Title: Mitochondrial inner membrane protease ATP23 homolog (Atp23), Mus musculus [Q9CWQ3]

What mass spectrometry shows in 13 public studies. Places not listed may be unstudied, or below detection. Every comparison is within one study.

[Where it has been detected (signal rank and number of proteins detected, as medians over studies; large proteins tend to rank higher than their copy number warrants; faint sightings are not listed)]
cultured hippocampal neurons [rank 2800 of 4400 (1 study)]
embryonic stem cells [rank 3500 of 5100 (2 studies, 2800 to 4200)]
brown adipose tissue [rank 4600 of 7900 (1 study)]
thalamus [rank 5600 of 8800 (1 study)]
cerebral cortex [rank 5900 of 8600 (1 study)]
brain [rank 6800 of 9900 (1 study)]

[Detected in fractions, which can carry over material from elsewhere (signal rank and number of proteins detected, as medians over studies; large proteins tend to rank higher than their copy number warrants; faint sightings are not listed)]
heart, mitochondria [rank 840 of 3000 (1 study)]

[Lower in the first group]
heterozygous Chchd10 mutant knock-in vs wild type [heart tissue of mice]: 1.4× (n=4)
LPS (24 h) vs untreated, in Kdm5b knockout cells [immortalized adult-derived mouse microglial (IMG) cells]: 1.6× (n=3)
Pkp2 conditional knockout vs control [right ventricle of mice]: 1.5× (n=5)

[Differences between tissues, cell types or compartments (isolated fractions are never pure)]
MoVes vs small EVs [extracellular vesicles from mouse 4T1 breast cancer cells]: quantified only in MoVes (n=3)
MoVes vs large EVs [extracellular vesicles from mouse 4T1 breast cancer cells]: 3× higher (n=3)
kidney vs liver, ZT4 [Mus musculus nuclear extract]: 3.7× higher (n=3)